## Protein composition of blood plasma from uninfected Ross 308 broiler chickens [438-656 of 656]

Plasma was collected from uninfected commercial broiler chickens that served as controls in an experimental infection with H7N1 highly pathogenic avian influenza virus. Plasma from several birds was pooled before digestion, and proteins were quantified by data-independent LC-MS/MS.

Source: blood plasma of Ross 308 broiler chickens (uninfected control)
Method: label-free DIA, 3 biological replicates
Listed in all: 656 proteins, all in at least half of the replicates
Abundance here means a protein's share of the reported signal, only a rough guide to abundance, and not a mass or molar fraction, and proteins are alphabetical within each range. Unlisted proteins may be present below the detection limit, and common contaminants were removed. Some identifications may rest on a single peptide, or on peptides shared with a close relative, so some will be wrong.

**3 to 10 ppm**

| gene | accession | protein name |
| --- | --- | --- |
| A0A8V0X0T8 | A0A8V0X0T8 | Eukaryotic translation elongation factor 1 gamma |
| A0A8V0XCF9 | A0A8V0XCF9 | Deleted in malignant brain tumors 1 protein |
| A0A8V0XZ67 | A0A8V0XZ67 | Proteasome subunit alpha type-2 |
| A0A8V0Z362 | A0A8V0Z362 | IgGFc-binding protein |
| ACLY | A0A1D5PSE5 | ATP-citrate synthase |
| ADGRG2 | A0A8V0XHP7 | Adhesion G protein-coupled receptor G2 |
| ALCAM | P42292 | CD166 antigen |
| ANTXR1 | A0A8V0Z2C1 | ANTXR cell adhesion molecule 1 |
| ANXA6 | A0A8V0YRM2 | Annexin |
| ARHGDIA | F1P3P3 | Rho GDP-dissociation inhibitor 1 |
| ASAH1 | R4GH41 | Acid ceramidase |
| ATF6B | A0A8V0YGP2 | Activating transcription factor 6 |
| ATP6AP2 | A0A8V0XAH4 | Renin receptor |
| BGLAP | P02822 | Osteocalcin |
| BTD | E1C3J7 | Biotinidase |
| C2orf40 | A0A8V0YGW0 | ECRG4 augurin precursor |
| C5orf15 | A0A8V0Z0J6 | C5orf15 homolog |
| CAPZA1/CAPZA2 | P13127 | F-actin-capping protein subunit alpha-1 |
| CCDC126 | E1BS45 | Coiled-coil domain containing 126 |
| CCDC173L | A0A8V0ZXE7 | Trichohyalin-plectin-homology domain-containing protein |
| CCT6 | Q5ZJ54 | T-complex protein 1 subunit zeta |
| CD44 | A0A8V1A8P7 | CD44 antigen |
| CFL2 | P21566 | Cofilin-2 |
| CILP2 | A0A8V1AIZ2 | Cartilage intermediate layer protein 2 |
| COL22A1 | A0A8V0Y3V0 | Collagen type XXII alpha 1 chain |
| COL5A2 | A0A8V0YIC4 | Collagen type V alpha 2 chain |
| COLEC10 | Q2LK95 | Collectin-10 |
| COLEC11 | Q2LK94 | Collectin-11 |
| CORO1C | A0A8V0ZR80 | Coronin |
| cpsmb7 | Q7ZT63 | Proteasome subunit beta |
| CR1 | A0A8V0XQF9 | Sushi, von Willebrand factor type A, EGF and pentraxin domain containing 1 |
| CRTAC1 | A0A8V0ZUR4 | Cartilage acidic protein 1 |
| CSPG4 | A0A8V0ZIB9 | Chondroitin sulfate proteoglycan 4 |
| CTSD | Q05744 | Cathepsin D |
| CTSS | A0A8V1AFH0 | Cathepsin S |
| DNAJC3 | Q5ZI13 | DnaJ homolog subfamily C member 3 |
| EEF1D | A0A8V0Y744 | Elongation factor 1-delta |
| EIF3L | Q5F428 | Eukaryotic translation initiation factor 3 subunit L |
| EIF4A2 | Q8JFP1 | Eukaryotic initiation factor 4A-II |
| ENG | A0A8V1A786 | Endoglin |
| ERP44 | A0A8V0XZJ3 | Endoplasmic reticulum protein 44 |
| FAM234A | A0A8V0YYK8 | Family with sequence similarity 234 member A |
| FBLN5 | A0A8V0YRM0 | Fibulin-5 |
| FLT4 | A0A8V0YXZ9 | Vascular endothelial growth factor receptor 3 |
| GALNT7 | A0A1D5PJE0 | Polypeptide N-acetylgalactosaminyltransferase |
| GIP | A0A8V1AAS2 | Gastric inhibitory polypeptide |
| GNB4 | E1BW98 | G protein subunit beta 4 |
| GPNMB | A0A8V0X5A2 | Glycoprotein nmb |
| GRHL1 | A0A1D5NZ26 | Grainyhead like transcription factor 1 |
| HNRNPAB | A0A8V0YRG0 | Heteroous nuclear ribonucleoprotein A/B |
| HSPA13 | A0A8V0XPG2 | Heat shock protein family A (Hsp70) member 13 |
| IBSP | P79780 | Integrin-binding sialoprotein |
| IMPA1 | A0A8V0XJA5 | Inositol-1-monophosphatase |
| IMPAD1 | A0A8V0XGI1 | Golgi-resident adenosine 3',5'-bisphosphate 3'-phosphatase |
| ISG12(2) | Q6IEC5 | Interferon alpha inducible protein 6 |
| ITGB2 | A0A8V0YJ29 | Integrin beta |
| JMJD8 | A0A8V0YZ83 | Jumonji domain containing 8 |
| KIF4 | Q90640 | Chromosome-associated kinesin KIF4 |
| KPNB1 | A0A8V0ZPQ5 | Karyopherin subunit beta 1 |
| LMNA | P13648 | Lamin-A |
| LOC107048990 | A0A8V0YZL2 | Zinc finger protein 217 |
| LOC112529948 | A0A8V1AAF6 | AIG1-type G domain-containing protein |
| LOC426820 | A0A8V0XE16 | SRCR domain-containing protein |
| LRIT3 | A0A8V0XLP8 | Leucine rich repeat, Ig-like and transmembrane domains 3 |
| LRRC15 | A0A8V0YPS3 | Leucine rich repeat containing 15 |
| LY86 | A0A8V0YAR4 | Lymphocyte antigen 86 |
| MARCKS | P16527 | Myristoylated alanine-rich C-kinase substrate |
| MATN1 | P05099 | Matrilin-1 |
| MDH2 | E1BVT3 | Malate dehydrogenase |
| MELTF | A0A8V0Z1N4 | Ovotransferrin |
| MEP1A | A0A8V0XT72 | Meprin A subunit |
| MMR1L4 | A0A8V0XKK8 | Macrophage mannose receptor 1-like 4 |
| MSN | A0A1D5NYK7 | Moesin |
| MYH1B | P02565 | Myosin-1B |
| MYH9 | P14105 | Myosin-9 |
| NUDT16L1 | Q9IAY5 | Tudor-interacting repair regulator protein |
| oaf | Q71SY6 | Out at first protein homolog |
| OLFM1 | Q9IAK4 | Noelin |
| OLFM4 | A0A8V0XIW1 | Olfactomedin 4 |
| OLFML2B | A0A8V0YPK8 | Olfactomedin like 2B |
| P02604 | P02604 | Myosin light chain 1, skeletal muscle isoform |
| P08106 | P08106 | Heat shock 70 kDa protein |
| P19753 | P19753 | Parvalbumin, thymic |
| PCDH18 | A0A8V0Y103 | Protocadherin 18 |
| PCMT1L | A0A1D5PIN1 | Protein-L-isoaspartate O-methyltransferase |
| PDGFRL | A0A8V0Z0A1 | Platelet-derived growth factor receptor-like protein |
| PGD | A0A8V0YZ27 | 6-phosphogluconate dehydrogenase, decarboxylating |
| PGM2 | A0A8V0YKL1 | Phosphoglucomutase 2 |
| PLS3 | A0A1D5PE96 | Plastin-3 |
| PLXNA4 | F1NZB0 | Plexin A4 |
| PPIB | P24367 | Peptidyl-prolyl cis-trans isomerase B |
| PSMA1 | O42265 | Proteasome subunit alpha type-1 |
| PSMA3 | Q5ZLI2 | Proteasome subunit alpha type |
| PTPRZ1 | A0A8V0XA98 | Protein tyrosine phosphatase, receptor type Z1 |
| RAP1B | Q5ZHX1 | Ras-related protein Rap-1b |
| RECK | A0A1D5PUP4 | Reversion-inducing cysteine-rich protein with Kazal motifs |
| RELN | A0A8V0Y3D5 | Reelin |
| ROBO1 | A0A8V0XUM4 | Roundabout guidance receptor 1 |
| RPLP1 | P18660 | Large ribosomal subunit protein P1 |
| RPS16 | R4GGJ0 | 40S ribosomal protein S16 |
| SCPEP1 | A0A8V1AJ84 | Carboxypeptidase |
| SDC4 | P49416 | Syndecan-4 |
| SELENOF | A0A8V0ZYK4 | Selenoprotein F |
| SLC26A3 | A0A8V0Y9S9 | Chloride anion exchanger |
| SOD2 | A0A8V0XLB9 | Superoxide dismutase |
| SORT1 | A0A8V0ZV62 | Sortilin 1 |
| SPP2 | Q710A0 | Secreted phosphoprotein 24 |
| ST13 | Q5ZLF0 | Hsc70-interacting protein |
| ST8SIA4 | A0A8V0YF98 | CMP-N-acetylneuraminate-poly-alpha-2,8-sialyltransferase |
| STIP1 | A0A8V0X7X7 | Stress-induced-phosphoprotein 1 |
| TLN1 | P54939 | Talin-1 |
| TMIGD1 | A0A8V1AK72 | Transmembrane and immunoglobulin domain containing 1 |
| TNNC2 | P02588 | Troponin C, skeletal muscle |
| TPM1 | P04268 | Tropomyosin alpha-1 chain |
| WWP1 | A0A8V0YDQ1 | E3 ubiquitin-protein ligase |
| YWHAG | Q5F3W6 | 14-3-3 protein gamma |
| ZP1 | A0A8V0Z7G6 | Zona pellucida sperm-binding protein 1 |

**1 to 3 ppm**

| gene name | protein id | protein name |
| --- | --- | --- |
| A0A8V0Y376 | A0A8V0Y376 | Cadherin domain-containing protein |
| A0A8V0ZLT6 | A0A8V0ZLT6 | phospholipase A2 |
| A0A8V0ZRY6 | A0A8V0ZRY6 | Serglycin |
| ADAM9 | A0A8V0Z1P0 | ADAM metallopeptidase domain 9 |
| ADAMTSL2 | A0A8V1AAG2 | ADAMTS like 2 |
| AMH | A0A8V1ADL9 | Muellerian-inhibiting factor |
| ANAPC7 | A0A8V1A932 | Anaphase promoting complex subunit 7 |
| AP2M1 | Q5ZMP6 | AP-2 complex subunit mu |
| BPGM | A0A8V0YSE8 | Phosphoglycerate mutase |
| C6orf58 | A0A8V0XDY7 | Chromosome 6 open reading frame 58 |
| CACNA2D1 | A0A3Q2TVT0 | Calcium voltage-gated channel auxiliary subunit alpha2delta 1 |
| CATHL2 | Q2IAL7 | Cathelicidin-2 |
| CCT5 | Q5F411 | T-complex protein 1 subunit epsilon |
| CELA2A | A0A3Q2U6P1 | pancreatic elastase II |
| CGREF1 | A0A8V0Y4R8 | EF-hand domain-containing protein |
| CHAD | F1NAT8 | Uncharacterized protein |
| COIL | A0A8V1APB5 | Coilin |
| CRYBA2 | P55164 | Beta-crystallin A2 |
| DNASE1L3 | A0A8V1A9V3 | Deoxyribonuclease 1 like 3 |
| DPEP1 | A0A8V0XR67 | Dipeptidase |
| DPP4 | A0A8V0ZN73 | Dipeptidyl peptidase 4 |
| EDPE | A0A088BHM9 | Epidermal differentiation protein |
| EEF1B2 | A0A8V0ZZR6 | Elongation factor 1-beta |
| EMILIN2 | A0A8V0X207 | Elastin microfibril interfacer 2 |
| ENPEP | A0A8V0XJV4 | Aminopeptidase |
| ESD | A0A8V0XAV4 | S-formylglutathione hydrolase |
| EXT1 | A0A8V0Y8L6 | Exostosin glycosyltransferase 1 |
| FAM3C | E1BWA9 | Protein FAM3C |
| FKBP4 | A0A3Q2U9P1 | peptidylprolyl isomerase |
| GALNT1 | Q5ZJL1 | Polypeptide N-acetylgalactosaminyltransferase |
| GCLC | F1NQZ9 | Glutamate--cysteine ligase |
| GLB1L | A0A8V0ZI47 | Galactosidase beta 1 like |
| GNG7 | A0A8V1AEY9 | Guanine nucleotide-binding protein subunit gamma |
| GRP | P01295 | Gastrin-releasing peptide |
| HAGH | Q5ZI23 | Hydroxyacylglutathione hydrolase, mitochondrial |
| HAPLN1 | P07354 | Hyaluronan and proteoglycan link protein 1 |
| HDHD3 | A0A8V1AB74 | Delta-aminolevulinic acid dehydratase |
| HNRNPA2B1 | Q5ZME1 | Heteroous nuclear ribonucleoprotein A2/B1 |
| IGF2R | A0A8V0XQI9 | Insulin like growth factor 2 receptor |
| IL1RL1 | A0A8V0YLX2 | Interleukin 1 receptor like 1 |
| IL2RG | A0A8V0Z5Q4 | Interleukin 2 receptor subunit gamma |
| ISLR | A0A8V0ZHD6 | Immunoglobulin superfamily containing leucine rich repeat |
| KLHL22 | E1BS99 | Kelch like family member 22 |
| LIPG | A0A1D5P986 | Lipase G, endothelial type |
| LOC121113366 | A0A8V0ZI97 | Neutral ceramidase |
| LOC415787 | A0A8V0YBF0 | Carboxylic ester hydrolase |
| LOC430766 | A0A8V0YHC8 | Transitional endoplasmic reticulum ATPase |
| LYZ | P00698 | Lysozyme C |
| MAN2A2 | A0A8V0X4B9 | Alpha-mannosidase |
| MAPK3 | A0A8V1A4Q4 | Mitogen-activated protein kinase 1 |
| MMP9 | A0A8V0YXL9 | Matrix metalloproteinase-9 |
| MMRN1 | A0A8V0Y2E3 | Multimerin 1 |
| MXRA8 | Q90WI4 | Matrix remodeling-associated protein 8 |
| MYL6 | A0A8V1A2T1 | Myosin, light chain 6, alkali, smooth muscle and non-muscle |
| NCL | P15771 | Nucleolin |
| NOTCH1 | A0A8V1AHH1 | Neurogenic locus notch homolog protein 1 |
| NPEPL1 | F1NSZ4 | Aminopeptidase like 1 |
| OLFML2A | A0A8V1AD26 | Olfactomedin like 2A |
| PA2G4 | A0A1D5P7C6 | Proliferation-associated 2G4 |
| PAM | A0A8V0XU79 | Peptidylglycine alpha-amidating monooxygenase |
| PCK2 | P21642 | Phosphoenolpyruvate carboxykinase [GTP], mitochondrial |
| PDIA6 | A0A8V0XGH4 | Protein disulfide-isomerase A6 |
| PLXNB3 | A0A8V0ZI58 | Plexin B3 |
| PTK7 | Q91048 | Inactive tyrosine-protein kinase 7 |
| PTPRS | A0A8V1AB05 | protein-tyrosine-phosphatase |
| QSOX1 | Q8JGM4 | Sulfhydryl oxidase 1 |
| QSOX2 | A0A8V1AD29 | Sulfhydryl oxidase |
| RAB7A | E1C0F3 | RAB7A, member RAS oncogene family |
| RBPJ | A0A8V0YAI0 | Recombination signal binding protein for immunoglobulin kappa J region |
| RPS14 | Q5ZHW8 | Small ribosomal subunit protein uS11 |
| SAR1A | A0A8V0YCZ5 | GTP-binding protein SAR1b |
| SEMA6D | A0A1D5PMF8 | Semaphorin 6D |
| SKP1 | Q5ZKF5 | S-phase kinase-associated protein 1 |
| SRSF4 | A0A8V0ZK82 | Serine and arginine rich splicing factor 4 |
| STC2 | E1BRJ2 | Stanniocalcin-2 |
| TAGLN2 | A0A8V1ALH2 | Transgelin |
| TIE1 | A0A8V0ZWV8 | receptor protein-tyrosine kinase |

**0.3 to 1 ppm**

| gene | protein id | name |
| --- | --- | --- |
| A0A8V0XA34 | A0A8V0XA34 | Ig-like domain-containing protein |
| A0A8V0XA79 | A0A8V0XA79 | Ig-like domain-containing protein |
| AKR1A1 | Q5ZK84 | Aldo-keto reductase family 1 member A1 |
| ARHGDIB | F1NLT8 | Rho GDP dissociation inhibitor beta |
| ARSA | A0A8V0XXM5 | Arylsulfatase A |
| B3GNT2 | Q5ZK57 | Hexosyltransferase |
| CAND1 | F1NHL2 | Cullin-associated NEDD8-dissociated protein 1 |
| CLIC4 | A0A8V0Z0D3 | Chloride intracellular channel protein 4 |
| CNTN4 | A0A8V0ZEQ2 | Contactin 4 |
| ERLEC1 | A0A8V0YZ57 | Endoplasmic reticulum lectin |
| FGFR2 | P18461 | Fibroblast growth factor receptor 2 |
| HNRNPDL | Q5ZI72 | Heterogeneous nuclear ribonucleoprotein D-like |
| LMNB2 | P14732 | Lamin-B2 |
| LOC107050717 | A0A8V0XAM1 | Calumenin |
| LTBP1 | A0A8V0XPE8 | Latent transforming growth factor beta binding protein 1 |
| MMRN2 | A0A8V0YE35 | Multimerin 2 |
| NECTIN1 | A0A8V1AA59 | Nectin cell adhesion molecule 1 |
| PCMTD2 | A0A8V0ZZQ7 | Ig-like domain-containing protein |
| PNLIPRP1 | A0A8V0ZJ81 | Triacylglycerol lipase |
| PTPRF | A0A8V0ZP13 | Receptor-type tyrosine-protein phosphatase F |
| SELENBP1 | A0A8V1ABZ5 | Methanethiol oxidase |
| TALDO1 | A0A1D5PC23 | Transaldolase |
| UBE2V1 | Q90879 | Ubiquitin-conjugating enzyme E2 variant 1 |

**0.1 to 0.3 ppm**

| symbol | protein id | name |
| --- | --- | --- |
| LOC770883 | A0A8V0ZRM8 | Lipase |
| SLC37A4 | A0A8V1A7V4 | Small ribosomal subunit protein eS25 |